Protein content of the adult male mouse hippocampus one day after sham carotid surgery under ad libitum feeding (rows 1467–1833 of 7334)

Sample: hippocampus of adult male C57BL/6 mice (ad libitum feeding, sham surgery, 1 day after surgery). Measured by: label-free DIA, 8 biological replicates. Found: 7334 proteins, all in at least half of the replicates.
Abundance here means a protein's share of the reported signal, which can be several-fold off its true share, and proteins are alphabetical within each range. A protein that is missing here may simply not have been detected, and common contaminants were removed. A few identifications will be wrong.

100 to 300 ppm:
- Phosphatidylserine lipase ABHD16A (Abhd16a)
- Acyl-coenzyme A thioesterase 9, mitochondrial (Acot9)
- Acid ceramidase (Asah1)
- Complement C1q subcomponent subunit A (C1qa)
- CUGBP Elav-like family member 4 (Celf4)
- Charged multivesicular body protein 5 (Chmp5)
- N-acylneuraminate cytidylyltransferase (Cmas)
- Catechol O-methyltransferase (Comt)
- Erlin-2 (Erlin2)
- Farnesyl pyrophosphate synthase (Fdps)
- Glutaryl-CoA dehydrogenase, mitochondrial (Gcdh)
- Glycerophosphocholine phosphodiesterase GPCPD1 (Gpcpd1)
- Methionine--tRNA ligase, cytoplasmic (Mars1)
- Protein-arginine deiminase type-2 (Padi2)
- Programmed cell death protein 5 (Pdcd5)
- 6-phosphogluconate dehydrogenase, decarboxylating (Pgd)
- Serine/threonine-protein phosphatase 2A 56 kDa regulatory subunit gamma isoform (Ppp2r5c)
- Serine/threonine-protein phosphatase 5 (Ppp5c)
- Protein arginine N-methyltransferase 5 (Prmt5)
- Parvalbumin alpha (Pvalb)
- Ras-related protein Rab-8A (Rab8a)
- Sec24 related gene family, member C (S. cerevisiae) (Sec24c)
- Protein shisa-6 (Shisa6)
- Mitochondrial nicotinamide adenine dinucleotide transporter SLC25A51 (Slc25a51)
- Sorting nexin-1 (Snx1)
- Striatin (Strn)
- Tectonin beta-propeller repeat-containing protein 1 (Tecpr1)
- Transmembrane emp24 domain-containing protein 9 (Tmed9)
- Exportin-1 (Xpo1)

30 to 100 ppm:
- Aladin (Aaas)
- Actin-binding LIM protein 2 (Ablim2)
- Costars family protein ABRACL (Abracl)
- Acetyl-CoA carboxylase 1 (Acaca)
- Isobutyryl-CoA dehydrogenase, mitochondrial (Acad8)
- Long-chain-fatty-acid--CoA ligase ACSBG1 (Acsbg1)
- Long-chain-fatty-acid--CoA ligase 1 (Acsl1)
- Alpha-actinin-2 (Actn2)
- Actin-related protein 10 (Actr10)
- Adenylate cyclase type 9 (Adcy9)
- Adhesion G protein-coupled receptor L1 (Adgrl1)
- 2-aminoethanethiol dioxygenase (Ado)
- ADP-ribosylhydrolase ARH1 (Adprh)
- Proteasomal ubiquitin receptor ADRM1 (Adrm1)
- Adenylosuccinate synthetase isozyme 1 (Adss1)
- Arf-GAP domain and FG repeat-containing protein 1 (Agfg1)
- 1-acyl-sn-glycerol-3-phosphate acyltransferase gamma (Agpat3)
- AHNAK nucleoprotein (desmoyokin) (Ahnak)
- AH receptor-interacting protein (Aip)
- Aldehyde dehydrogenase family 3 member A2 (Aldh3a2)
- 4-trimethylaminobutyraldehyde dehydrogenase (Aldh9a1)
- Alpha-1,3/1,6-mannosyltransferase ALG2 (Alg2)
- Adipocyte plasma membrane-associated protein (Apmap)
- Amyloid-beta precursor protein (App)
- Coatomer subunit delta (Arcn1)
- Rho GTPase-activating protein 39 (Arhgap39)
- Rho GTPase-activating protein 44 (Arhgap44)
- Armadillo repeat-containing protein 10 (Armc10)
- Beta-arrestin-1 (Arrb1)
- Argininosuccinate lyase (Asl)
- Asparagine synthetase [glutamine-hydrolyzing] (Asns)
- Tether containing UBX domain for GLUT4 (Aspscr1)
- Outer mitochondrial transmembrane helix translocase (Atad1)
- ATPase family AAA domain-containing protein 3A (Atad3a)
- Late secretory pathway protein AVL9 homolog (Avl9)
- Apoptosis regulator BAX (Bax)
- UPF0696 protein C11orf68 homolog (Bles03)
- Flavin reductase (NADPH) (Blvrb)
- BTB/POZ domain-containing protein 17 (Btbd17)
- Carbonic anhydrase 4 (Ca4)
- 3-oxoacyl-[acyl-carrier-protein] reductase (Cbr4)
- Cyclin-Y (Ccny)
- CD82 antigen (Cd82)
- Hsp90 co-chaperone Cdc37 (Cdc37)
- Centrosomal protein of 170 kDa protein B (Cep170b)
- MICOS complex subunit Mic19 (Chchd3)
- CLIP-associating protein 1 (Clasp1)
- CAP-Gly domain-containing linker protein 1 (Clip1)
- CAP-Gly domain-containing linker protein 2 (Clip2)
- Clavesin-1 (Clvs1)
- Citramalyl-CoA lyase, mitochondrial (Clybl)
- CCHC-type zinc finger nucleic acid binding protein (Cnbp)
- Contactin-2 (Cntn2)
- Bifunctional coenzyme A synthase (Coasy)
- Coatomer subunit beta' (Copb2)
- COP9 signalosome complex subunit 5 (Cops5)
- COP9 signalosome complex subunit 7a (Cops7a)
- COP9 signalosome complex subunit 8 (Cops8)
- Atypical kinase COQ8A, mitochondrial (Coq8a)
- Copine-1 (Cpne1)
- Copine-7 (Cpne7)
- Carnitine O-acetyltransferase (Crat)
- CREB-regulated transcription coactivator 1 (Crtc1)
- Lambda-crystallin homolog (Cryl1)
- Cold shock domain-containing protein E1 (Csde1)
- Casein kinase I isoform alpha (Csnk1a1)
- Casein kinase I isoform gamma-3 (Csnk1g3)
- Catenin alpha-1 (Ctnna1)
- Cortactin-binding protein 2 (Cttnbp2)
- Cholesterol 24-hydroxylase (Cyp46a1)
- CYFIP-related Rac1 interactor A (Cyria)
- DAZ-associated protein 1 (Dazap1)
- Probable ATP-dependent RNA helicase DDX17 (Ddx17)
- Probable ATP-dependent RNA helicase DDX6 (Ddx6)
- Diacylglycerol kinase epsilon (Dgke)
- Diacylglycerol kinase iota (Dgki)
- Diacylglycerol kinase zeta (Dgkz)
- DnaJ homolog subfamily A member 1 (Dnaja1)
- DnaJ homolog subfamily C member 11 (Dnajc11)
- Dedicator of cytokinesis protein 4 (Dock4)
- Dolichol-phosphate mannosyltransferase subunit 1 (Dpm1)
- Developmentally-regulated GTP-binding protein 2 (Drg2)
- Cytoplasmic dynein 1 light intermediate chain 2 (Dync1li2)
- Dynein light chain Tctex-type 3 (Dynlt3)
- Ethylmalonyl-CoA decarboxylase (Echdc1)
- Eukaryotic translation initiation factor 2 subunit 1 (Eif2s1)
- Eukaryotic translation initiation factor 3 subunit B (Eif3b)
- Eukaryotic translation initiation factor 3 subunit C (Eif3c)
- Eukaryotic translation initiation factor 3 subunit E (Eif3e)
- Eukaryotic translation initiation factor 3 subunit H (Eif3h)
- Eukaryotic initiation factor 4A-III (Eif4a3)
- Eukaryotic translation initiation factor 4E (Eif4e)
- ELAV-like protein 3 (Elavl3)
- ELAV-like protein 4 (Elavl4)
- EPM2A-interacting protein 1 (Epm2aip1)
- Epsin-2 (Epn2)
- Enhancer of rudimentary homolog (Erh)
- Endoplasmic reticulum resident protein 44 (Erp44)
- Electron transfer flavoprotein-ubiquinone oxidoreductase, mitochondrial (Etfdh)
- Persulfide dioxygenase ETHE1, mitochondrial (Ethe1)
- Exocyst complex component 3 (Exoc3)
- Exocyst complex component 6B (Exoc6b)
- Exocyst complex component 7 (Exoc7)
- Nuclease EXOG, mitochondrial (Exog)
- FAS-associated factor 2 (Faf2)
- Fumarylacetoacetase (Fah)
- Oxaloacetate tautomerase FAHD1, mitochondrial (Fahd1)
- Constitutive coactivator of PPAR-gamma-like protein 2 (Fam120c)
- Protein FAM98B (Fam98b)
- RNA 2'-O-methyltransferase FBLL1 (Fbll1)
- F-box only protein 42 (Fbxo42)
- Fermitin family homolog 2 (Fermt2)
- Peptidyl-prolyl cis-trans isomerase FKBP4 (Fkbp4)
- Peptidyl-prolyl cis-trans isomerase FKBP8 (Fkbp8)
- Formin-like protein 2 (Fmnl2)
- Glutamate carboxypeptidase 2 (Folh1)
- Glucose-6-phosphate 1-dehydrogenase X (G6pdx)
- Gamma-aminobutyric acid receptor-associated protein-like 2 (Gabarapl2)
- Gamma-aminobutyric acid type B receptor subunit 2 (Gabbr2)
- Gamma-aminobutyric acid receptor subunit alpha-1 (Gabra1)
- Gamma-aminobutyric acid receptor subunit beta-2 (Gabrb2)
- Gamma-aminobutyric acid receptor subunit gamma-2 (Gabrg2)
- Cyclin-G-associated kinase (Gak)
- Glyceraldehyde-3-phosphate dehydrogenase, testis-specific (Gapdhs)
- GTPase-activating protein and VPS9 domain-containing protein 1 (Gapvd1)
- Guanylate-binding protein 3 (Gbp3)
- Stalled ribosome sensor GCN1 (Gcn1)
- Lysophospholipase D GDPD1 (Gdpd1)
- Glutaredoxin-1 (Glrx)
- Mannose-1-phosphate guanylyltransferase catalytic subunit beta (Gmppb)
- Glucosamine-6-phosphate deaminase 1 (Gnpda1)
- G-protein coupled receptor 37-like 1 (Gpr37l1)
- Metabotropic glutamate receptor 7 (Grm7)
- Eukaryotic peptide chain release factor GTP-binding subunit ERF3A (Gspt1)
- Guanylate kinase (Guk1)
- Histidine--tRNA ligase, cytoplasmic (Hars1)
- Hepatoma-derived growth factor (Hdgf)
- Vigilin (Hdlbp)
- Heme-binding protein 1 (Hebp1)
- Hepatocyte growth factor-regulated tyrosine kinase substrate (Hgs)
- 3-hydroxyisobutyryl-CoA hydrolase, mitochondrial (Hibch)
- Heme oxygenase 2 (Hmox2)
- Histamine N-methyltransferase (Hnmt)
- Heterogeneous nuclear ribonucleoprotein F (Hnrnpf)
- Estradiol 17-beta-dehydrogenase 11 (Hsd17b11)
- Inactive hydroxysteroid dehydrogenase-like protein 1 (Hsdl1)
- Serine protease HTRA2, mitochondrial (Htra2)
- Huntingtin (Htt)
- Interleukin enhancer-binding factor 3 (Ilf3)
- Protein IMPACT (Impact)
- Inositol polyphosphate-4-phosphatase type I A (Inpp4a)
- Importin-5 (Ipo5)
- Integrin alpha-6 (Itga6)
- Intersectin-1 (Itsn1)
- Kalirin (Kalrn)
- Potassium voltage-gated channel subfamily A member 4 (Kcna4)
- Kinesin light chain 1 (Klc1)
- Kinesin light chain 2 (Klc2)
- Keratin, type I cytoskeletal 18 (Krt18)
- Kinase suppressor of Ras 1 (Ksr1)
- Laminin subunit beta-2 (Lamb2)
- Protein lin-7 homolog A (Lin7a)
- Protein lin-7 homolog B (Lin7b)
- Leucine-rich repeat-containing protein 4B (Lrrc4b)
- Leucine-rich repeat-containing protein 7 (Lrrc7)
- Leucine-rich repeat transmembrane neuronal protein 1 (Lrrtm1)
- Acyl-protein thioesterase 2 (Lypla2)
- LYR motif-containing protein 4 (Lyrm4)
- Microtubule-actin cross-linking factor 1, isoforms 1/2/3/4 (Macf1)
- ADP-ribose glycohydrolase MACROD1 (Macrod1)
- Core histone macro-H2A.2 (Macroh2a2)
- Dual specificity mitogen-activated protein kinase kinase 2 (Map2k2)
- MAP6 domain-containing protein 1 (Map6d1)
- Microtubule-associated protein RP/EB family member 1 (Mapre1)
- Methylcrotonoyl-CoA carboxylase subunit alpha, mitochondrial (Mccc1)
- Mitofusin-2 (Mfn2)
- Calcium uptake protein 3, mitochondrial (Micu3)
- MMS19 nucleotide excision repair protein homolog (Mms19)
- Mannose-6-phosphate isomerase (Mpi)
- 55 kDa erythrocyte membrane protein (Mpp1)
- Ribosome-recycling factor, mitochondrial (Mrrf)
- Metastasis-associated protein MTA2 (Mta2)
- Mitochondrial fission process protein 1 (Mtfp1)
- Mitochondrial fission regulator 1-like (Mtfr1l)
- Monofunctional C1-tetrahydrofolate synthase, mitochondrial (Mthfd1l)
- Metaxin-2 (Mtx2)
- Unconventional myosin-Id (Myo1d)
- Unconventional myosin-VI (Myo6)
- NAD kinase 2, mitochondrial (Nadk2)
- Nicotinamide phosphoribosyltransferase (Nampt)
- Nuclear receptor coactivator 7 (Ncoa7)
- NADH dehydrogenase [ubiquinone] 1 alpha subcomplex assembly factor 2 (Ndufaf2)
- NADH dehydrogenase [ubiquinone] 1 alpha subcomplex assembly factor 4 (Ndufaf4)
- NADH dehydrogenase [ubiquinone] flavoprotein 3, mitochondrial (Ndufv3)
- Nidogen-1 (Nid1)
- Protein NipSnap homolog 3B (Nipsnap3b)
- Neurolysin, mitochondrial (Nln)
- NmrA-like family domain-containing protein 1 (Nmral1)
- Glycylpeptide N-tetradecanoyltransferase 1 (Nmt1)
- BOS complex subunit NOMO1 (Nomo1)
- Nitric oxide synthase 1 (Nos1)
- Numb-like protein (Numbl)
- Nuclear transport factor 2 (Nutf2)
- Nuclear valosin-containing protein-like (Nvl)
- Protein O-GlcNAcase (Oga)
- Optic atrophy 3 protein homolog (Opa3)
- Opalin (Opalin)
- 5-oxoprolinase (Oplah)
- Oxysterol-binding protein-related protein 8 (Osbpl8)
- Protein kinase C and casein kinase substrate in neurons protein 2 (Pacsin2)
- Serine/threonine-protein kinase PAK 3 (Pak3)
- 4'-phosphopantetheine phosphatase (Pank4)
- 28 kDa heat- and acid-stable phosphoprotein (Pdap1)
- Protein disulfide-isomerase A4 (Pdia4)
- Prefoldin subunit 2 (Pfdn2)
- 6-phosphogluconolactonase (Pgls)
- Membrane-associated progesterone receptor component 2 (Pgrmc2)
- Phosphatidylinositol 5-phosphate 4-kinase type-2 alpha (Pip4k2a)
- PITH domain-containing protein 1 (Pithd1)
- Plakophilin-4 (Pkp4)
- Inactive phospholipase C-like protein 2 (Plcl2)
- PI-PLC X domain-containing protein 3 (Plcxd3)
- Inorganic pyrophosphatase 2, mitochondrial (Ppa2)
- Liprin-alpha-2 (Ppfia2)
- Peptidyl-prolyl cis-trans isomerase F, mitochondrial (Ppif)
- Protein phosphatase 1 regulatory subunit 12A (Ppp1r12a)
- Neurabin I (Ppp1r9a)
- Serine/threonine-protein phosphatase 2A 56 kDa regulatory subunit beta isoform (Ppp2r5b)
- Glucosidase 2 subunit beta (Prkcsh)
- Ribose-phosphate pyrophosphokinase 1 (Prps1)
- 26S proteasome non-ATPase regulatory subunit 12 (Psmd12)
- 26S proteasome non-ATPase regulatory subunit 3 (Psmd3)
- 26S proteasome non-ATPase regulatory subunit 4 (Psmd4)
- 26S proteasome non-ATPase regulatory subunit 5 (Psmd5)
- 26S proteasome non-ATPase regulatory subunit 6 (Psmd6)
- Paraspeckle component 1 (Pspc1)
- Prostaglandin reductase 2 (Ptgr2)
- Pyrroline-5-carboxylate reductase 2 (Pycr2)
- Pyrroline-5-carboxylate reductase 3 (Pycr3)
- Ras-related protein Rab-21 (Rab21)
- Ras-related protein Rab-23 (Rab23)
- Rab3 GTPase-activating protein catalytic subunit (Rab3gap1)
- Rab3 GTPase-activating protein non-catalytic subunit (Rab3gap2)
- Guanine nucleotide exchange factor MSS4 (Rabif)
- Ras-related C3 botulinum toxin substrate 3 (Rac3)
- RalA-binding protein 1 (Ralbp1)
- Rap1 GTPase-activating protein 2 (Rap1gap2)
- Arginine--tRNA ligase, cytoplasmic (Rars1)
- RNA-binding protein 14 (Rbm14)
- Reticulocalbin-2 (Rcn2)
- Retinol dehydrogenase 14 (Rdh14)
- Receptor expression-enhancing protein 2 (Reep2)
- RAB11-binding protein RELCH (Relch)
- Rho-related GTP-binding protein RhoG (Rhog)
- Mitochondrial Rho GTPase 2 (Rhot2)
- Regulator of microtubule dynamics protein 3 (Rmdn3)
- E3 ubiquitin-protein ligase RNF14 (Rnf14)
- Ribonuclease inhibitor (Rnh1)
- Large ribosomal subunit protein uL22 (Rpl17)
- Large ribosomal subunit protein eL28 (Rpl28)
- Large ribosomal subunit protein eL29 (Rpl29)
- Large ribosomal subunit protein uL29 (Rpl35)
- Large ribosomal subunit protein eL43 (Rpl37a)
- Large ribosomal subunit protein uL6 (Rpl9)
- Small ribosomal subunit protein eS26 (Rps26)
- Ras-related GTP-binding protein A (Rraga)
- Ras-related protein R-Ras (Rras)
- RNA transcription, translation and transport factor protein (RTRAF)
- RuvB-like 2 (Ruvbl2)
- Sphingosine 1-phosphate receptor 1 (S1pr1)
- Scaffold attachment factor B1 (Safb)
- Secretory carrier-associated membrane protein 3 (Scamp3)
- Sodium channel regulatory subunit beta-1 (Scn1b)
- Sterol carrier protein 2 (Scp2)
- Succinate dehydrogenase cytochrome b560 subunit, mitochondrial (Sdhc)
- Protein transport protein Sec31A (Sec31a)
- Septin-11 (Septin11)
- Histone-lysine N-methyltransferase SETD7 (Setd7)
- Seizure 6-like protein (Sez6l)
- Splicing factor 3B subunit 3 (Sf3b3)
- Serine hydroxymethyltransferase, mitochondrial (Shmt2)
- Serine/threonine-protein kinase SIK3 (Sik3)
- Sickle tail protein (Skt)
- Tricarboxylate transport protein, mitochondrial (Slc25a1)
- Mitochondrial uncoupling protein 4 (Slc25a27)
- Proton-coupled zinc antiporter SLC30A9, mitochondrial (Slc30a9)
- Choline transporter-like protein 2 (Slc44a2)
- Sodium-dependent proline transporter (Slc6a7)
- Small nuclear ribonucleoprotein Sm D1 (Snrpd1)
- Small nuclear ribonucleoprotein Sm D2 (Snrpd2)
- Small nuclear ribonucleoprotein G (Snrpg)
- Alpha-1-syntrophin (Snta1)
- NHP2-like protein 1 (Snu13)
- Sorting nexin-3 (Snx3)
- Sorbitol dehydrogenase (Sord)
- Sortilin (Sort1)
- Protein spire homolog 1 (Spire1)
- Spectrin beta chain (Sptbn4)
- Sorcin (Sri)
- Stromal interaction molecule 1 (Stim1)
- Syntaxin-16 (Stx16)
- Syntaxin-binding protein 6 (Stxbp6)
- Sulfotransferase 4A1 (Sult4a1)
- Protein TANC2 (Tanc2)
- Transcription elongation factor A protein-like 3 (Tceal3)
- Serotransferrin (Tf)
- Mitochondrial import inner membrane translocase subunit Tim22 (Timm22)
- Mitochondrial import inner membrane translocase subunit Tim29 (Timm29)
- Mitochondrial import inner membrane translocase subunit TIM44 (Timm44)
- Novel acetylcholine receptor chaperone (Tmem35a)
- Lamina-associated polypeptide 2, isoforms alpha/zeta (Tmpo)
- Thymosin beta-10 (Tmsb10)
- Thioredoxin-related transmembrane protein 4 (Tmx4)
- Mitochondrial import receptor subunit TOM40 homolog (Tomm40)
- Trafficking protein particle complex subunit 4 (Trappc4)
- Trafficking protein particle complex subunit 5 (Trappc5)
- Tumor susceptibility gene 101 protein (Tsg101)
- Translin (Tsn)
- Tetraspanin-2 (Tspan2)
- Ubiquitin-like modifier-activating enzyme 5 (Uba5)
- Ubiquitin-like modifier-activating enzyme 6 (Uba6)
- (E3-independent) E2 ubiquitin-conjugating enzyme UBE2O (Ube2o)
- Ubiquilin-1 (Ubqln1)
- Ubiquilin-2 (Ubqln2)
- E3 ubiquitin-protein ligase UBR1 (Ubr1)
- UBX domain-containing protein 1 (Ubxn1)
- UBX domain-containing protein 6 (Ubxn6)
- E3 UFM1-protein ligase 1 (Ufl1)
- Ubiquitin-fold modifier 1 (Ufm1)
- Ubiquitin carboxyl-terminal hydrolase 46 (Usp46)
- Ubiquitin carboxyl-terminal hydrolase 7 (Usp7)
- Synaptic vesicle membrane protein VAT-1 homolog-like (Vat1l)
- Vacuolar protein sorting-associated protein 52 homolog (Vps52)
- Vacuolar protein sorting-associated protein 53 homolog (Vps53)
- von Willebrand factor A domain-containing protein 5A (Vwa5a)
- Actin nucleation-promoting factor WASL (Wasl)
- WD repeat and FYVE domain-containing protein 3 (Wdfy3)
- WD repeat-containing protein 48 (Wdr48)